Proteome changes in Escherichia coli secreting human growth hormone via the Hbp signal peptide (1 to 248 of 496)

Escherichia coli W3110 Δrha cells expressed human growth hormone fused to the signal peptide of the hemoglobin protease Hbp. This long signal peptide targets proteins to the Sec translocon for export to the periplasm. Expression was induced with 50 µM rhamnose. The reference is empty-vector cells given 100 µM rhamnose, and both were harvested 16 hours after induction.

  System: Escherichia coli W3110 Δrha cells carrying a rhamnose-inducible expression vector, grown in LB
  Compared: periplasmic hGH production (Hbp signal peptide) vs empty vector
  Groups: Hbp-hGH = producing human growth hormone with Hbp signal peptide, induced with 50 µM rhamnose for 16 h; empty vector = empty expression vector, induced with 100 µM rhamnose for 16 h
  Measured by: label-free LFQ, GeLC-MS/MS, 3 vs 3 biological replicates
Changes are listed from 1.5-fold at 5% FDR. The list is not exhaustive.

Of 1243 proteins tested, 267 were higher and 229 lower in “Hbp-hGH” than in “empty vector”.

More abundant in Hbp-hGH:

| gene name | protein | fold change | same direction in | q |
| --- | --- | --- | --- | --- |
| pspA | Phage shock protein A | 150x | 3/3 | 1e-05 |
| pspB | Phage shock protein B | 9.9x | 3/3 | 0.02 |
| treB | PTS system trehalose-specific EIIBC component | 8.4x | 3/3 | 0.003 |
| lepB | Signal peptidase I | 6.2x | 3/3 | 0.004 |
| yidC | Membrane protein insertase YidC | 4.9x | 3/3 | 0.003 |
| srlD | Sorbitol-6-phosphate 2-dehydrogenase | 4.8x | 3/3 | 0.01 |
| rpsB | Small ribosomal subunit protein uS2 | 4.4x | 3/3 | 0.003 |
| yebE | Inner membrane protein YebE | 4.3x | 3/3 | 0.001 |
| mlaF | Intermembrane phospholipid transport system ATP-binding protein MlaF | 4.3x | 3/3 | 0.004 |
| cydA | Cytochrome bd-I ubiquinol oxidase subunit 1 | 4.2x | 3/3 | 0.004 |
| mrcA | Penicillin-binding protein 1A | 4x | 3/3 | 0.01 |
| cnu | OriC-binding nucleoid-associated protein | 3.7x | 3/3 | 0.004 |
| rlmJ | Ribosomal RNA large subunit methyltransferase J | 3.4x | 3/3 | 0.004 |
| obgE | GTPase ObgE/CgtA | 3.4x | 3/3 | 0.003 |
| hemY | Protein HemY | 3.2x | 3/3 | 0.002 |
| wbbK | Putative glycosyltransferase WbbK | 3.1x | 3/3 | 0.004 |
| mtlA | PTS system mannitol-specific EIICBA component | 3.1x | 3/3 | 0.004 |
| malQ | 4-alpha-glucanotransferase | 3.1x | 3/3 | 0.002 |
| wzyE | Probable ECA polymerase | 3.1x | 3/3 | 0.003 |
| purU | Formyltetrahydrofolate deformylase | 3.1x | 3/3 | 0.006 |
| cpxR | Transcriptional regulatory protein CpxR | 3.1x | 3/3 | 0.01 |
| flgG | Flagellar basal-body rod protein FlgG | 3x | 3/3 | 0.003 |
| kilR | Killing protein KilR | 3x | 3/3 | 0.003 |
| ndh | Type II NADH:quinone oxidoreductase | 2.9x | 3/3 | 0.04 |
| corA | Magnesium transport protein CorA | 2.9x | 3/3 | 0.005 |
| glnA | Glutamine synthetase | 2.9x | 3/3 | 0.004 |
| motB | Motility protein B | 2.9x | 3/3 | 0.004 |
| tsx | Nucleoside-specific channel-forming protein Tsx | 2.8x | 3/3 | 0.01 |
| sohB | Probable protease SohB | 2.8x | 3/3 | 0.003 |
| metQ | D-methionine-binding lipoprotein MetQ | 2.8x | 3/3 | 0.003 |
| yfaA | Uncharacterized protein YfaA | 2.7x | 3/3 | 0.02 |
| garR | 2-hydroxy-3-oxopropionate reductase | 2.7x | 3/3 | 0.004 |
| rnpA | Ribonuclease P protein component | 2.7x | 2/2 | 0.05 |
| mscS | Small-conductance mechanosensitive channel | 2.6x | 2/2 | 0.02 |
| cysH | Phosphoadenosine 5'-phosphosulfate reductase | 2.6x | 3/3 | 0.008 |
| cheR | Chemotaxis protein methyltransferase | 2.6x | 3/3 | 0.02 |
| nanA | N-acetylneuraminate lyase | 2.5x | 3/3 | 0.004 |
| fecA | Fe(3+) dicitrate transport protein FecA | 2.5x | 3/3 | 0.02 |
| secD | Protein translocase subunit SecD | 2.5x | 3/3 | 0.008 |
| oxyR | DNA-binding transcriptional dual regulator OxyR | 2.5x | 3/3 | 0.01 |
| metK | S-adenosylmethionine synthase | 2.4x | 3/3 | 0.009 |
| thrS | Threonine--tRNA ligase | 2.4x | 3/3 | 0.004 |
| nrdD | Anaerobic ribonucleoside-triphosphate reductase | 2.4x | 3/3 | 0.003 |
| cysM | Cysteine synthase B | 2.4x | 3/3 | 0.004 |
| lldD | L-lactate dehydrogenase | 2.4x | 3/3 | 0.003 |
| speA | Biosynthetic arginine decarboxylase | 2.3x | 3/3 | 0.01 |
| wzzB | Chain length determinant protein | 2.3x | 3/3 | 0.008 |
| xthA | Exodeoxyribonuclease III | 2.3x | 3/3 | 0.02 |
| atpG | ATP synthase gamma chain | 2.3x | 3/3 | 0.003 |
| lamB | Maltoporin | 2.3x | 3/3 | 0.004 |
| rdgC | Recombination-associated protein RdgC | 2.2x | 3/3 | 0.006 |
| pdxJ | Pyridoxine 5'-phosphate synthase | 2.2x | 3/3 | 0.01 |
| ftsH | ATP-dependent zinc metalloprotease FtsH | 2.2x | 3/3 | 0.02 |
| damX | Cell division protein DamX | 2.2x | 3/3 | 0.006 |
| gcd | Quinoprotein glucose dehydrogenase | 2.2x | 3/3 | 0.01 |
| plsB | Glycerol-3-phosphate acyltransferase | 2.2x | 3/3 | 0.005 |
| tsr | Methyl-accepting chemotaxis protein I | 2.2x | 3/3 | 0.005 |
| trpS | Tryptophan--tRNA ligase | 2.2x | 3/3 | 0.006 |
| rplT | Large ribosomal subunit protein bL20 | 2.2x | 3/3 | 0.01 |
| pykA | Pyruvate kinase II | 2.2x | 3/3 | 0.01 |
| degP | Periplasmic serine endoprotease DegP | 2.2x | 3/3 | 0.008 |
| mreB | Cell shape-determining protein MreB | 2.2x | 3/3 | 0.004 |

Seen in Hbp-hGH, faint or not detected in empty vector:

| gene | protein name | replicates detected |
| --- | --- | --- |
| paaH | 3-hydroxyadipyl-CoA dehydrogenase | 3/3 |
| pspC | Phage shock protein C | 3/3 |
| proX | Glycine betaine/proline betaine-binding periplasmic protein | 3/3 |
| gatC | PTS system galactitol-specific EIIC component | 3/3 |
| flhA | Flagellar biosynthesis protein FlhA | 3/3 |
| cydB | Cytochrome bd-I ubiquinol oxidase subunit 2 | 3/3 |
| srlE | PTS system glucitol/sorbitol-specific EIIB component | 3/3 |
| lolE | Lipoprotein-releasing system transmembrane protein LolE | 3/3 |
| nuoJ | NADH-quinone oxidoreductase subunit J | 3/3 |
| galK | Galactokinase | 3/3 |
| pyrD | Dihydroorotate dehydrogenase (quinone) | 3/3 |
| mscM | Miniconductance mechanosensitive channel MscM | 3/3 |
| rsmA | Ribosomal RNA small subunit methyltransferase A | 3/3 |
| pstB | Phosphate import ATP-binding protein PstB | 3/3 |
| secE | Protein translocase subunit SecE | 3/3 |
| zntA | Zinc/cadmium/lead-transporting P-type ATPase | 3/3 |
| yiaD | Probable lipoprotein YiaD | 3/3 |
| flgI | Flagellar P-ring protein | 3/3 |
| aas | Bifunctional protein Aas | 3/3 |
| truB | tRNA pseudouridine synthase B | 3/3 |
| lpxC | UDP-3-O-acyl-N-acetylglucosamine deacetylase | 3/3 |
| tgt | Queuine tRNA-ribosyltransferase | 3/3 |
| mnmG | tRNA uridine 5-carboxymethylaminomethyl modification enzyme MnmG | 3/3 |
| gss | Bifunctional glutathionylspermidine synthetase/amidase | 3/3 |
| thiD | Hydroxymethylpyrimidine/phosphomethylpyrimidine kinase | 3/3 |
| cpoB | Cell division coordinator CpoB | 3/3 |
| yceD | Large ribosomal RNA subunit accumulation protein YceD | 3/3 |
| exbB | Biopolymer transport protein ExbB | 3/3 |
| barA | Signal transduction histidine-protein kinase BarA | 3/3 |
| nanM | N-acetylneuraminate epimerase | 3/3 |
| ispH | 4-hydroxy-3-methylbut-2-enyl diphosphate reductase | 3/3 |
| acrB | Multidrug efflux pump subunit AcrB | 3/3 |
| yccF | Inner membrane protein YccF | 3/3 |
| fepA | Ferrienterobactin receptor | 3/3 |
| ydjF | Uncharacterized HTH-type transcriptional regulator YdjF | 3/3 |
| glpD | Aerobic glycerol-3-phosphate dehydrogenase | 3/3 |
| fruK | 1-phosphofructokinase | 3/3 |
| tcyP | L-cystine transporter TcyP | 3/3 |
| nhaR | Transcriptional activator protein NhaR | 3/3 |
| yfaY | NMN amidohydrolase-like protein YfaY | 3/3 |
| ftsA | Cell division protein FtsA | 3/3 |
| deaD | ATP-dependent RNA helicase DeaD | 3/3 |
| ubiB | Probable protein kinase UbiB | 3/3 |
| metN | Methionine import ATP-binding protein MetN | 3/3 |
| malF | Maltose/maltodextrin transport system permease protein MalF | 3/3 |
| envC | Murein hydrolase activator EnvC | 3/3 |
| ytfB | Cell division protein YtfB | 3/3 |
| djlA | Co-chaperone protein DjlA | 3/3 |
| trmB | tRNA (guanine-N(7)-)-methyltransferase | 3/3 |
| nanC | N-acetylneuraminic acid outer membrane channel protein NanC | 3/3 |
| ptsG | PTS system glucose-specific EIICB component | 3/3 |
| rhlE | ATP-dependent RNA helicase RhlE | 3/3 |
| lpxM | Lipid A biosynthesis myristoyltransferase | 3/3 |
| pflA | Pyruvate formate-lyase 1-activating enzyme | 3/3 |
| mltA | Membrane-bound lytic murein transglycosylase A | 3/3 |
| mngR | Mannosyl-D-glycerate transport/metabolism system repressor MngR | 3/3 |
| argI | Ornithine carbamoyltransferase subunit I | 3/3 |
| mreC | Cell shape-determining protein MreC | 3/3 |
| lolC | Lipoprotein-releasing system transmembrane protein LolC | 3/3 |
| codA | Cytosine deaminase | 3/3 |
| ilvC | Ketol-acid reductoisomerase (NADP(+)) | 3/3 |
| ynbA | Inner membrane protein YnbA | 3/3 |

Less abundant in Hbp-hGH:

| gene | protein | fold change | same direction in | q |
| --- | --- | --- | --- | --- |
| ygeY | Uncharacterized protein YgeY | 19x | 3/3 | 0.004 |
| rhaR | HTH-type transcriptional activator RhaR | 14x | 3/3 | 7e-05 |
| yahK | Aldehyde reductase YahK | 11x | 3/3 | 0.0001 |
| ygfK | Putative oxidoreductase YgfK | 11x | 3/3 | 0.0009 |
| ridA | 2-iminobutanoate/2-iminopropanoate deaminase | 9.4x | 2/2 | 0.0009 |
| uspA | Universal stress protein A | 7.8x | 2/2 | 0.003 |
| prpC | 2-methylcitrate synthase | 7.4x | 3/3 | 0.005 |
| agp | Glucose-1-phosphatase | 6.8x | 3/3 | 0.0009 |
| hmp | Flavohemoprotein | 6.5x | 2/2 | 0.002 |
| ygeW | Putative carbamoyltransferase YgeW | 6.2x | 3/3 | 0.001 |
| deoB | Phosphopentomutase | 5.6x | 3/3 | 0.003 |
| cspD | Cold shock-like protein CspD | 5.2x | 2/2 | 0.004 |
| astC | Succinylornithine transaminase | 5.1x | 3/3 | 0.003 |
| astD | N-succinylglutamate 5-semialdehyde dehydrogenase | 4.8x | 3/3 | 0.001 |
| yafC | Uncharacterized HTH-type transcriptional regulator YafC | 4.8x | 2/2 | 0.004 |
| prpD | 2-methylcitrate dehydratase | 4.6x | 3/3 | 0.002 |
| trxA | Thioredoxin 1 | 4.5x | 2/2 | 0.006 |
| dppA | Dipeptide-binding protein | 4.4x | 3/3 | 0.009 |
| aldB | Aldehyde dehydrogenase B | 4.4x | 3/3 | 0.003 |
| gltI | Glutamate/aspartate import solute-binding protein | 4.1x | 3/3 | 0.005 |
| wrbA | NAD(P)H dehydrogenase (quinone) | 4x | 2/2 | 0.04 |
| ihfA | Integration host factor subunit alpha | 4x | 2/2 | 0.006 |
| tktB | Transketolase 2 | 4x | 3/3 | 0.0009 |
| mmuM | Homocysteine S-methyltransferase | 3.9x | 3/3 | 0.002 |
| katE | Catalase HPII | 3.9x | 3/3 | 0.005 |
| rbsK | Ribokinase | 3.9x | 3/3 | 0.008 |
| astB | N-succinylarginine dihydrolase | 3.8x | 3/3 | 0.002 |
| hdhA | 7alpha-hydroxysteroid dehydrogenase | 3.8x | 3/3 | 0.003 |
| rhaS | HTH-type transcriptional activator RhaS | 3.8x | 3/3 | 0.009 |
| dppD | Dipeptide transport ATP-binding protein DppD | 3.7x | 3/3 | 0.002 |
| recC | RecBCD enzyme subunit RecC | 3.7x | 3/3 | 0.009 |
| yebC | Probable transcriptional regulatory protein YebC | 3.7x | 3/3 | 0.007 |
| yghU | Disulfide-bond oxidoreductase YghU | 3.7x | 3/3 | 0.004 |
| uvrB | UvrABC system protein B | 3.6x | 3/3 | 0.004 |
| hupA | DNA-binding protein HU-alpha | 3.5x | 2/2 | 0.003 |
| uxuB | D-mannonate oxidoreductase | 3.4x | 3/3 | 0.004 |
| mtfA | Mlc titration factor A | 3.3x | 3/3 | 0.003 |
| astA | Arginine N-succinyltransferase | 3.3x | 3/3 | 0.002 |
| slyD | FKBP-type peptidyl-prolyl cis-trans isomerase SlyD | 3.3x | 3/3 | 0.02 |
| bfr | Bacterioferritin | 3.3x | 3/3 | 0.004 |
| cheZ | Protein phosphatase CheZ | 3.3x | 3/3 | 0.04 |
| fucO | Lactaldehyde reductase | 3.2x | 3/3 | 0.005 |
| aceB | Malate synthase A | 3.2x | 3/3 | 0.004 |
| ygfM | Uncharacterized protein YgfM | 3.2x | 3/3 | 0.004 |
| ssnA | Putative aminohydrolase SsnA | 3x | 3/3 | 0.004 |
| minE | Cell division topological specificity factor | 3x | 2/2 | 0.005 |
| xdhD | Probable hypoxanthine oxidase XdhD | 2.9x | 3/3 | 0.004 |
| tolB | Tol-Pal system protein TolB | 2.9x | 3/3 | 0.02 |
| manA | Mannose-6-phosphate isomerase | 2.9x | 3/3 | 0.04 |
| ygiS | Probable deoxycholate-binding periplasmic protein YgiS | 2.8x | 3/3 | 0.02 |
| patD | Gamma-aminobutyraldehyde dehydrogenase | 2.8x | 3/3 | 0.02 |
| oppA | Periplasmic oligopeptide-binding protein OppA | 2.7x | 3/3 | 0.003 |
| solA | N-methyl-L-tryptophan oxidase | 2.7x | 3/3 | 0.01 |
| frdA | Fumarate reductase flavoprotein subunit | 2.7x | 3/3 | 0.008 |
| kbp | Potassium binding protein Kbp | 2.7x | 2/2 | 0.006 |
| prpB | 2-methylisocitrate lyase | 2.7x | 3/3 | 0.003 |
| eco | Ecotin | 2.7x | 2/2 | 0.02 |
| slyA | Transcriptional regulator SlyA | 2.7x | 2/2 | 0.004 |
| pncC | Nicotinamide-nucleotide amidohydrolase PncC | 2.7x | 3/3 | 0.005 |
| yajO | 1-deoxyxylulose-5-phosphate synthase YajO | 2.6x | 3/3 | 0.005 |
| glgP | Glycogen phosphorylase | 2.6x | 3/3 | 0.004 |
| gsiB | Glutathione-binding protein GsiB | 2.6x | 3/3 | 0.01 |

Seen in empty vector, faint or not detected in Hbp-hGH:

| gene | protein | replicates detected |
| --- | --- | --- |
| yggL | Uncharacterized protein YggL | 3/3 |
| gpt | Xanthine-guanine phosphoribosyltransferase | 3/3 |
| zapB | Cell division protein ZapB | 3/3 |
| aes | Acetyl esterase | 3/3 |
| grxB | Glutaredoxin 2 | 3/3 |
| azoR | FMN-dependent NADH:quinone oxidoreductase | 3/3 |
| ydcS | Bifunctional polyhydroxybutyrate synthase / ABC transporter periplasmic binding protein | 3/3 |
| curA | NADPH-dependent curcumin reductase | 3/3 |
| osmC | Peroxiredoxin OsmC | 3/3 |
| ybaK | Cys-tRNA(Pro)/Cys-tRNA(Cys) deacylase YbaK | 3/3 |
| talA | Transaldolase A | 3/3 |
| rsd | Regulator of sigma D | 3/3 |
| ygiN | Probable quinol monooxygenase YgiN | 3/3 |
| ygdI | Uncharacterized lipoprotein YgdI | 3/3 |
| htpX | Protease HtpX | 3/3 |
| xdhB | Putative xanthine dehydrogenase FAD-binding subunit XdhB | 3/3 |
| ygeX | Diaminopropionate ammonia-lyase | 3/3 |
| ytfQ | Galactofuranose-binding protein YtfQ | 3/3 |
| yegP | UPF0339 protein YegP | 3/3 |
| ugpB | sn-glycerol-3-phosphate-binding periplasmic protein UgpB | 3/3 |
| yjhP | Uncharacterized protein YjhP | 3/3 |
| jayE | Putative protein JayE | 3/3 |
| djlC | Uncharacterized J domain-containing protein DjlC | 3/3 |
| dut | Deoxyuridine 5'-triphosphate nucleotidohydrolase | 3/3 |
| ydcJ | 2-oxoadipate dioxygenase/decarboxylase | 3/3 |
| araF | L-arabinose-binding periplasmic protein | 3/3 |
| yggS | Pyridoxal phosphate homeostasis protein | 3/3 |
| ompW | Outer membrane protein W | 3/3 |
| aroD | 3-dehydroquinate dehydratase | 3/3 |
| mak | Fructokinase | 3/3 |
| fpr | Flavodoxin/ferredoxin--NADP reductase | 3/3 |
| narZ | Respiratory nitrate reductase 2 alpha chain | 3/3 |
| iscA | Iron-binding protein IscA | 3/3 |
| yhhT | Putative transport protein YhhT | 3/3 |
| treA | Periplasmic trehalase | 3/3 |
| astE | Succinylglutamate desuccinylase | 3/3 |
| crl | Sigma factor-binding protein Crl | 3/3 |
| hinT | Purine nucleoside phosphoramidase | 3/3 |
| ydeN | Uncharacterized sulfatase YdeN | 3/3 |
| actP | Cation/acetate symporter ActP | 3/3 |
| ydcF | Protein YdcF | 3/3 |
| ygdG | Flap endonuclease Xni | 3/3 |
| dsbC | Thiol:disulfide interchange protein DsbC | 3/3 |
| phoR | Phosphate regulon sensor protein PhoR | 3/3 |
| guaD | Guanine deaminase | 3/3 |
| pxpC | 5-oxoprolinase subunit C | 3/3 |
| cheY | Chemotaxis protein CheY | 3/3 |
| yghA | Uncharacterized oxidoreductase YghA | 3/3 |
| mprA | Transcriptional repressor MprA | 3/3 |
| zapA | Cell division protein ZapA | 3/3 |
| yhjG | AsmA family protein YhjG | 3/3 |
| xylF | D-xylose-binding periplasmic protein | 3/3 |
| ydhR | Putative monooxygenase YdhR | 3/3 |
| cutC | PF03932 family protein CutC | 3/3 |
| paaK | Phenylacetate-coenzyme A ligase | 3/3 |
| ldcA | Murein tetrapeptide carboxypeptidase | 3/3 |
| pcm | Protein-L-isoaspartate O-methyltransferase | 3/3 |
| pyrF | Orotidine 5'-phosphate decarboxylase | 3/3 |
| elaA | Protein ElaA | 3/3 |
| lplA | Lipoate-protein ligase A | 3/3 |
| ymdB | O-acetyl-ADP-ribose deacetylase | 3/3 |
| pstS | Phosphate-binding protein PstS | 3/3 |

Signal peptidase LepB and the insertase YidC rise, together with the phage shock proteins PspA, PspB and PspC, which signal inner-membrane stress. Proteins of arginine catabolism (AstB, AstC, AstD) and of methylcitrate metabolism (PrpC, PrpD) are lower.